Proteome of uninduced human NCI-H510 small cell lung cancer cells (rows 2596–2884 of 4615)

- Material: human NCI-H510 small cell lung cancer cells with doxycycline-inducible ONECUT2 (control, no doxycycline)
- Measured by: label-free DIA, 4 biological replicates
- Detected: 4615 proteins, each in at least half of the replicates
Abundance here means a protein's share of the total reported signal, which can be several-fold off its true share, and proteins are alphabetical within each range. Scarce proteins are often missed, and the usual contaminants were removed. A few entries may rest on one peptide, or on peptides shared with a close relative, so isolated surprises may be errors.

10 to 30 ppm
- ABR, Active breakpoint cluster region-related protein
- ABRACL, Costars family protein ABRACL
- ACAA1, 3-ketoacyl-CoA thiolase, peroxisomal
- ACAD8, Isobutyryl-CoA dehydrogenase, mitochondrial
- ACSL4, Long-chain-fatty-acid--CoA ligase 4
- ACTRT1, Actin-related protein T1
- AGO2, Protein argonaute-2
- AIFM2, Ferroptosis suppressor protein 1
- AKIRIN2, Akirin-2
- ALDOB, Fructose-bisphosphate aldolase B
- ALG11, GDP-Man:Man(3)GlcNAc(2)-PP-Dol alpha-1,2-mannosyltransferase
- ALKBH5, RNA demethylase ALKBH5
- APOOL, MICOS complex subunit MIC27
- APPL2, DCC-interacting protein 13-beta
- ARFGEF2, Brefeldin A-inhibited guanine nucleotide-exchange protein 2
- ARFIP1, Arfaptin-1
- ARHGEF1, Rho guanine nucleotide exchange factor 1
- ARL6IP6, ADP-ribosylation factor-like protein 6-interacting protein 6
- ARL8B, ADP-ribosylation factor-like protein 8B
- ARMC10, Armadillo repeat-containing protein 10
- ARMT1, Damage-control phosphatase ARMT1
- ASCL1, Achaete-scute homolog 1
- ASF1B, Histone chaperone ASF1B
- ASPSCR1, Tether containing UBX domain for GLUT4
- ATM, Serine-protein kinase ATM
- ATP5F1C, ATP synthase F(1) complex subunit gamma, mitochondrial
- ATP5F1E, ATP synthase F(1) complex subunit epsilon, mitochondrial
- ATXN7L3B, Ataxin-7-like protein 3B
- AUP1, Lipid droplet-regulating VLDL assembly factor AUP1
- B3GAT3, Galactosylgalactosylxylosylprotein 3-beta-glucuronosyltransferase 3
- BACC1, BPTF-associated chromatin complex component 1
- BAG3, BAG family molecular chaperone regulator 3
- BAG6, Large proline-rich protein BAG6
- BCCIP, BRCA2 and CDKN1A-interacting protein
- BLM, RecQ-like DNA helicase BLM
- BLOC1S2, Biogenesis of lysosome-related organelles complex 1 subunit 2
- BRD4, Bromodomain-containing protein 4
- C1D, Nuclear nucleic acid-binding protein C1D
- C8orf33, UPF0488 protein C8orf33
- CCDC43, Coiled-coil domain-containing protein 43
- CD320, CD320 antigen
- CD40, Tumor necrosis factor receptor superfamily member 5
- CHCHD1, Small ribosomal subunit protein mS37
- CLCC1, Chloride channel CLIC-like protein 1
- CLP1, Polyribonucleotide 5'-hydroxyl-kinase Clp1
- CNNM3, Metal transporter CNNM3
- COA4, Cytochrome c oxidase assembly factor 4 homolog, mitochondrial
- COMMD3, COMM domain-containing protein 3
- COPA, Coatomer subunit alpha
- COQ6, Ubiquinone biosynthesis monooxygenase COQ6, mitochondrial
- COQ7, NADPH-dependent 3-demethoxyubiquinone 3-hydroxylase, mitochondrial
- COQ8A, Atypical kinase COQ8A, mitochondrial
- COQ8B, Atypical kinase COQ8B, mitochondrial
- CREG1, Protein CREG1
- CSRP2, Cysteine and glycine-rich protein 2
- CSTB, Cystatin-B
- CTNNBL1, Beta-catenin-like protein 1
- CUL3, Cullin-3
- CYP51A1, Lanosterol 14-alpha demethylase
- DCTN1, Dynactin subunit 1
- DCTN4, Dynactin subunit 4
- DCUN1D5, DCN1-like protein 5
- DDX42, ATP-dependent RNA helicase DDX42
- DERA, Deoxyribose-phosphate aldolase
- DGKE, Diacylglycerol kinase epsilon
- DHCR24, Delta(24)-sterol reductase
- DHRS7B, Dehydrogenase/reductase SDR family member 7B
- DHX29, ATP-dependent RNA helicase DHX29
- DMAC2L, ATP synthase subunit s, mitochondrial
- DNAJA3, DnaJ homolog subfamily A member 3, mitochondrial
- DNAJC19, Mitochondrial import inner membrane translocase subunit TIM14
- DNAJC7, DnaJ homolog subfamily C member 7
- DOHH, Deoxyhypusine hydroxylase
- DPH2, 2-(3-amino-3-carboxypropyl)histidine synthase subunit 2
- ECT2, Protein ECT2
- EEF1E1, Eukaryotic translation elongation factor 1 epsilon-1
- EHMT1, Histone-lysine N-methyltransferase EHMT1
- EIF2B3, Translation initiation factor eIF2B subunit gamma
- EIF3C, Eukaryotic translation initiation factor 3 subunit C
- ENDOG, Endonuclease G, mitochondrial
- ENSA, Alpha-endosulfine
- ERGIC3, Endoplasmic reticulum-Golgi intermediate compartment protein 3
- ETF1, Eukaryotic peptide chain release factor subunit 1
- EXOSC2, Exosome complex component RRP4
- FAH, Fumarylacetoacetase
- FAM174A, Membrane protein FAM174A
- FAM177A1, Protein FAM177A1
- FKBP8, Peptidyl-prolyl cis-trans isomerase FKBP8
- FMC1, Protein FMC1 homolog
- FOXRED1, FAD-dependent oxidoreductase domain-containing protein 1
- GABARAPL2, Gamma-aminobutyric acid receptor-associated protein-like 2
- GABPA, GA-binding protein alpha chain
- GANAB, Neutral alpha-glucosidase AB
- GATC, Glutamyl-tRNA(Gln) amidotransferase subunit C, mitochondrial
- GEMIN4, Gem-associated protein 4
- GGA2, ADP-ribosylation factor-binding protein GGA2
- GKAP1, G kinase-anchoring protein 1
- GLS, Glutaminase kidney isoform, mitochondrial
- GSTM2, Glutathione S-transferase Mu 2
- GTPBP2, GTP-binding protein 2
- HDDC2, 5'-deoxynucleotidase HDDC2
- HECTD3, E3 ubiquitin-protein ligase HECTD3
- HID1, Protein HID1
- HLCS, Biotin--protein ligase
- HLTF, Helicase-like transcription factor
- HPCAL1, Hippocalcin-like protein 1
- HS2ST1, Heparan sulfate 2-O-sulfotransferase 1
- HTRA2, Serine protease HTRA2, mitochondrial
- IDI1, Isopentenyl-diphosphate Delta-isomerase 1
- IGFBP2, Insulin-like growth factor-binding protein 2
- ITM2C, Integral membrane protein 2C
- ITPK1, Inositol-tetrakisphosphate 1-kinase
- KATNA1, Katanin p60 ATPase-containing subunit A1
- KDM3B, Lysine-specific demethylase 3B
- KIF22, Kinesin-like protein KIF22
- KMT2A, Histone-lysine N-methyltransferase 2A
- LAGE3, EKC/KEOPS complex subunit LAGE3
- LAPTM4B, Lysosomal-associated transmembrane protein 4B
- LARP1, La-related protein 1
- LCMT1, Leucine carboxyl methyltransferase 1
- LDAH, Lipid droplet-associated hydrolase
- LFNG, Beta-1,3-N-acetylglucosaminyltransferase lunatic fringe
- LIFR, Leukemia inhibitory factor receptor
- LYRM2, LYR motif-containing protein 2
- MAD2L1, Mitotic spindle assembly checkpoint protein MAD2A
- MED11, Mediator of RNA polymerase II transcription subunit 11
- MED23, Mediator of RNA polymerase II transcription subunit 23
- METTL3, N(6)-adenosine-methyltransferase catalytic subunit METTL3
- MID1, E3 ubiquitin-protein ligase Midline-1
- MIEF1, Mitochondrial ribosome and complex I assembly factor AltMIEF1
- MOGS, Mannosyl-oligosaccharide glucosidase
- MORF4L1, Mortality factor 4-like protein 1
- MPHOSPH6, M-phase phosphoprotein 6
- MRFAP1, MORF4 family-associated protein 1
- MRPL51, Large ribosomal subunit protein mL51
- MRPS15, Small ribosomal subunit protein uS15m
- MRPS25, Small ribosomal subunit protein mS25
- MSH3, DNA mismatch repair protein Msh3
- MYEF2, Myelin expression factor 2
- MYH14, Myosin-14
- MYO19, Unconventional myosin-XIX
- NAA20, N-alpha-acetyltransferase 20
- NABP1/NABP2, SOSS complex subunit B2
- NDC1, Nucleoporin NDC1
- NDE1, Nuclear distribution protein nudE homolog 1
- NDUFA3, NADH dehydrogenase [ubiquinone] 1 alpha subcomplex subunit 3
- NDUFB4, NADH dehydrogenase [ubiquinone] 1 beta subcomplex subunit 4
- NDUFB6, NADH dehydrogenase [ubiquinone] 1 beta subcomplex subunit 6
- NDUFV3, NADH dehydrogenase [ubiquinone] flavoprotein 3, mitochondrial
- NEK7, Serine/threonine-protein kinase Nek7
- NKTR, NK-tumor recognition protein
- NME1, Nucleoside diphosphate kinase A
- NOC3L, Nucleolar complex protein 3 homolog
- NOLC1, Nucleolar and coiled-body phosphoprotein 1
- NOM1, Nucleolar MIF4G domain-containing protein 1
- NPTN, Neuroplastin
- NR2F6, Nuclear receptor subfamily 2 group F member 6
- NT5C, 5'(3')-deoxyribonucleotidase, cytosolic type
- NUDT16L1, Tudor-interacting repair regulator protein
- NUP85, Nuclear pore complex protein Nup85
- NVL, Nuclear valosin-containing protein-like
- OGDHL, 2-oxoglutarate dehydrogenase-like, mitochondrial
- OTULIN, Ubiquitin thioesterase otulin
- PAXBP1, PAX3- and PAX7-binding protein 1
- PDCD5, Programmed cell death protein 5
- PDCD6IP, Programmed cell death 6-interacting protein
- PDHX, Pyruvate dehydrogenase protein X component, mitochondrial
- PDK1, [Pyruvate dehydrogenase (acetyl-transferring)] kinase isozyme 1, mitochondrial
- PDLIM7, PDZ and LIM domain protein 7
- PDPR, Pyruvate dehydrogenase phosphatase regulatory subunit, mitochondrial
- PDRG1, p53 and DNA damage-regulated protein 1
- PELO, Protein pelota homolog
- PGM2L1, Glucose 1,6-bisphosphate synthase
- PHACTR4, Phosphatase and actin regulator 4
- PHAX, Phosphorylated adapter RNA export protein
- PHC2, Polyhomeotic-like protein 2
- PICK1, PRKCA-binding protein
- PLCG1, 1-phosphatidylinositol 4,5-bisphosphate phosphodiesterase gamma-1
- PLEC, Plectin
- POLD3, DNA polymerase delta subunit 3
- POLR1B, DNA-directed RNA polymerase I subunit RPA2
- POLR2K, DNA-directed RNA polymerases I, II, and III subunit RPABC4
- POLR3F, DNA-directed RNA polymerase III subunit RPC6
- PON2, Serum paraoxonase/arylesterase 2
- PPIL3, Peptidyl-prolyl cis-trans isomerase-like 3
- PPP1R8, Nuclear inhibitor of protein phosphatase 1
- PPP4R2, Serine/threonine-protein phosphatase 4 regulatory subunit 2
- PPP6C, Serine/threonine-protein phosphatase 6 catalytic subunit
- PRCC, Proline-rich protein PRCC
- PRIM2, DNA primase large subunit
- PRR12, Proline-rich protein 12
- PRR36, Proline-rich protein 36
- PRTFDC1, Phosphoribosyltransferase domain-containing protein 1
- PSMD1, 26S proteasome non-ATPase regulatory subunit 1
- PSMD12, 26S proteasome non-ATPase regulatory subunit 12
- PSMD6, 26S proteasome non-ATPase regulatory subunit 6
- PTK2, Focal adhesion kinase 1
- PTS, 6-pyruvoyl tetrahydrobiopterin synthase
- PTTG1IP, Pituitary tumor-transforming gene 1 protein-interacting protein
- PUM1, Pumilio homolog 1
- PURA, Transcriptional activator protein Pur-alpha
- PXMP2, Peroxisomal membrane protein 2
- QRICH1, Transcriptional regulator QRICH1
- RAB1A, Ras-related protein Rab-1A
- RAB39B, Ras-related protein Rab-39B
- RABL6, Rab-like protein 6
- RAC3, Ras-related C3 botulinum toxin substrate 3
- RAP2A/RAP2B/RAP2C, Ras-related protein Rap-2a
- RBM28, RNA-binding protein 28
- RBM33, RNA-binding protein 33
- RBM39, RNA-binding protein 39
- RBM45, RNA-binding protein 45
- RBM4B, RNA-binding protein 4B
- RBP7, Retinoid-binding protein 7
- RETREG3, Reticulophagy regulator 3
- REXO2, Oligoribonuclease, mitochondrial
- RFC2, Replication factor C subunit 2
- RFC5, Replication factor C subunit 5
- RPAP3, RNA polymerase II-associated protein 3
- RPS19BP1, Active regulator of SIRT1
- RSRC2, Arginine/serine-rich coiled-coil protein 2
- SAP30, Histone deacetylase complex subunit SAP30
- SAP30BP, SAP30-binding protein
- SCG3, Secretogranin-3
- SCML2, Sex comb on midleg-like protein 2
- SDE2, Splicing regulator SDE2
- SEC24B, Protein transport protein Sec24B
- SEC63, Translocation protein SEC63 homolog
- SEPTIN3, Neuronal-specific septin-3
- SERINC1, Serine incorporator 1
- SERPINF1, Pigment epithelium-derived factor
- SF1, Splicing factor 1
- SHOC2, Leucine-rich repeat protein SHOC-2
- SLC25A10, Mitochondrial dicarboxylate carrier
- SLC27A2, Long-chain fatty acid transport protein 2
- SLC30A1, Proton-coupled zinc antiporter SLC30A1
- SLC36A4, Neutral amino acid uniporter 4
- SMAP, Small acidic protein
- SMAP1, Stromal membrane-associated protein 1
- SMARCD2, SWI/SNF-related matrix-associated actin-dependent regulator of chromatin subfamily D member 2
- SMIM20, Small integral membrane protein 20
- SNRNP27, U4/U6.U5 small nuclear ribonucleoprotein 27 kDa protein
- SNRNP40, U5 small nuclear ribonucleoprotein 40 kDa protein
- SPINT2, Kunitz-type protease inhibitor 2
- SQSTM1, Sequestosome-1
- SRP72, Signal recognition particle subunit SRP72
- SSR1, Translocon-associated protein subunit alpha
- STAM, Signal transducing adapter molecule 1
- STK24, Serine/threonine-protein kinase 24
- STK38, Serine/threonine-protein kinase 38
- STMN2, Stathmin-2
- SYVN1, E3 ubiquitin-protein ligase synoviolin
- SZRD1, SUZ RNA-binding domain-containing
- TAF9/TAF9B, Transcription initiation factor TFIID subunit 9
- TARS2, Threonine--tRNA ligase, mitochondrial
- TCEA3, Transcription elongation factor A protein 3
- TIMM21, Mitochondrial import inner membrane translocase subunit Tim21
- TIMM23, Mitochondrial import inner membrane translocase subunit Tim23
- TMEM245, Transmembrane protein 245
- TMEM41B, Transmembrane protein 41B
- TMEM68, DGAT1/2-independent enzyme synthesizing storage lipids
- TMX2, Thioredoxin-related transmembrane protein 2
- TNKS1BP1, 182 kDa tankyrase-1-binding protein
- TOR1AIP1, Torsin-1A-interacting protein 1
- TOR1B, Torsin-1B
- TRAPPC6B, Trafficking protein particle complex subunit 6B
- TRIM47, E3 ubiquitin-protein ligase TRIM47
- TSPAN13, Tetraspanin-13
- TTC9C, Tetratricopeptide repeat protein 9C
- TTYH3, Protein tweety homolog 3
- TXLNG, Gamma-taxilin
- UBE2A, Ubiquitin-conjugating enzyme E2 A
- UFSP2, Ufm1-specific protease 2
- USP11, Ubiquitin carboxyl-terminal hydrolase 11
- USP14, Ubiquitin carboxyl-terminal hydrolase 14
- USP22, Ubiquitin carboxyl-terminal hydrolase 22
- VIRMA, Protein virilizer homolog
- VPS37C, Vacuolar protein sorting-associated protein 37C
- WARS2, Tryptophan--tRNA ligase, mitochondrial
- WASF2, Actin-binding protein WASF2
- WDR26, WD repeat-containing protein 26
- WDR44, WD repeat-containing protein 44
- WTAP, Pre-mRNA-splicing regulator WTAP
- XPNPEP3, Xaa-Pro aminopeptidase 3
- XYLT1, Xylosyltransferase 1
- YBX2, Y-box-binding protein 2
- YEATS2, YEATS domain-containing protein 2
- YY1, Transcriptional repressor protein YY1
- ZMAT2, Zinc finger matrin-type protein 2